## PP2A4 (Serine/threonine-protein phosphatase PP2A-4 catalytic subunit) in Oryza sativa

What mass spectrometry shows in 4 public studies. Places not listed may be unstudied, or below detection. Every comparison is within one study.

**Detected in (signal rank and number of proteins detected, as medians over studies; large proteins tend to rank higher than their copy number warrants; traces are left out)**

seed  #1300 of 6000 (1 study)
leaf  #2700 of 7500 (3 studies, 1700 to 3200)
seedling  #2100 of 4200 (1 study)